Title: Deoxycorticosterone

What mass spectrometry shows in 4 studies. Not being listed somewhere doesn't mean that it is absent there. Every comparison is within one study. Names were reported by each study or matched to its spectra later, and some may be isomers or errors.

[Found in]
* blood serum (Mus musculus)	2 studies
* urine (Homo sapiens)	1 study

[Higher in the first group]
* trifluoroacetate vs PBS vehicle, in blood plasma of female LDLr-/- mice: 1.5-fold (n=10)